# NUDT7 – Peroxisomal coenzyme A diphosphatase NUDT7 in Homo sapiens

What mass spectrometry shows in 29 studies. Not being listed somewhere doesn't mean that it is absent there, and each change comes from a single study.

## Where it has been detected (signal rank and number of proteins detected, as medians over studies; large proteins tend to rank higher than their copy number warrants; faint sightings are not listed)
* primary hepatocytes [#2900 of 5400 (2 studies, 2800 to 2900)]
* MM1 cells [#3200 of 5900 (1 study)]
* hepatocytes [#3000 of 5200 (1 study)]
* OCI-AML2 cells [#2900 of 4400 (1 study)]
* liver [#3500 of 6300 (4 studies, 3000 to 4300)]
* AML cells [#3600 of 6600 (1 study)]
* SW1463 cells [#4400 of 8600 (1 study)]
* THP-1 macrophages (Homo sapiens with Vaccinia virus) [#4200 of 7200 (1 study)]
* THP-1 macrophages [#4400 of 7100 (1 study)]
* NCI-H2030 cells [#4300 of 6200 (1 study)]
* embryonic stem cells [#5000 of 7200 (1 study)]

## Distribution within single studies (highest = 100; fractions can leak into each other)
* MCF7 cells 100, HCC70 cells 61, LCC2 cells 49, HCC1569 cells 33, down to HCC1187 cells 21
* T47D cells 100, MCF7 cells 98, HCC38 cells 59, HCC1143 cells 53, down to SUM149PT cells 29
* MM1 cells 100, ML-2 cells 44, MOLM-13 cells 41, OCI-AML2 cells 32, down to SIG-M5 cells 9
* COG-LL-394h cells 100, KOPN-8 cells 69, Kasumi-10 cells 56, REH cells 53, down to BE-13 cells 19

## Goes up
* gefitinib-resistant HCC827/GR vs parental HCC827 [human HCC827 lung adenocarcinoma cells]: 2.2-fold (n=3)
* day 2 vs day 0 of neuronal differentiation [H9 human embryonic stem cells differentiating into induced neurons by NGN2 induction]: 1.4-fold (n=2)
* day 4 vs day 0 of neuronal differentiation [H9 human embryonic stem cells differentiating into induced neurons by NGN2 induction]: 1.6-fold (n=2)
* compound T (48 h) vs DMSO [human LNCaP cells]: 1.8-fold (n=3)
* long-term estrogen-deprived (LTED) vs parental, both serum-starved and unstimulated [human MCF7 breast cancer cells]: 4.2-fold (n=3)
* long-term estrogen-deprived (LTED) cells in their own estrogen-free medium vs parental cells in normal medium [human MCF7 breast cancer cells]: 4.4-fold (n=3)
* tamoxifen-resistant (TAMR) cells with 4-hydroxytamoxifen vs parental cells in normal medium [human MCF7 breast cancer cells]: 2-fold (n=3)
* long-term estrogen deprivation vs parental regular medium [human MCF7 breast cancer cells]: 4.8-fold (n=3)
* EZH2 inhibitor vs DMSO [human OCI-Ly18 diffuse large B cell lymphoma cells]: 1.6-fold (n=4)
* rosiglitazone vs DMSO (8 days) [in vitro differentiated human SGBS adipocytes]: 1.7-fold (n=3)
* SW620 vs SW480 cells [human SW620 colorectal adenocarcinoma cells vs human SW480 colorectal adenocarcinoma cells]: 1.3-fold (n=3)
* 2% DMSO vs N2B27 medium without DMSO [human naive pluripotent stem cells differentiated in 2D culture toward trophectoderm]: 1.8-fold

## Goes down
* 22Rv1 prostate cancer cells vs benign RWPE-1 cells, both in MEM [human 22Rv1 prostate cancer cells vs human RWPE-1 benign prostate epithelial cells]: quantified only in RWPE-1 MEM (n=3)
* CB039 (24 h) vs DMSO [human HCT-116 colon cancer cells]: 3.3-fold (n=4)
* day 12 vs day 0 of neuronal differentiation [H9 human embryonic stem cells differentiating into induced neurons by NGN2 induction]: 1.4-fold (n=2)
* day 9 of differentiation vs day 0 iPSCs [human Ff-I01 iPSCs differentiated into hepatocyte-like cells in 2D culture]: 2-fold (n=3)
* LNCaP prostate cancer cells vs benign RWPE-1 cells, both in MEM [human LNCaP prostate cancer cells vs human RWPE-1 benign prostate epithelial cells]: quantified only in RWPE-1 MEM (n=3)
* PC3 prostate cancer cells vs benign RWPE-1 cells, both in MEM [human PC3 prostate cancer cells vs human RWPE-1 benign prostate epithelial cells]: quantified only in RWPE-1 MEM (n=3)
* 10 µM TCBPA vs DMSO (8 days) [in vitro differentiated human SGBS adipocytes]: 1.7-fold (n=4)

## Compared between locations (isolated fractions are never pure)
* membrane/organelle fraction vs cytosol, resting cells [Homo sapiens CD4+ T cells]: 2.1-fold higher (n=3)